== rpl36a, Large ribosomal subunit protein eL42, Danio rerio ==

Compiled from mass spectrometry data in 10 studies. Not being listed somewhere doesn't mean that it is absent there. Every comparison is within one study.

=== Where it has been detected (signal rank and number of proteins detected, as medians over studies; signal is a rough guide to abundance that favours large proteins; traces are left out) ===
larval trunk: rank 230 of 5700 (1 study)
embryo: rank 350 of 5700 (2 studies, 300 to 400)
liver: rank 710 of 5200 (1 study)
larva: rank 940 of 6000 (1 study)
endothelial cells: rank 590 of 2000 (1 study)
PAC2 cells: rank 1100 of 6400 (1 study)
brain: rank 440 of 800 (1 study)
sperm: rank 1700 of 4700 (1 study)
ventricle: rank 2400 of 5000 (1 study)
atrium: rank 2500 of 5300 (1 study)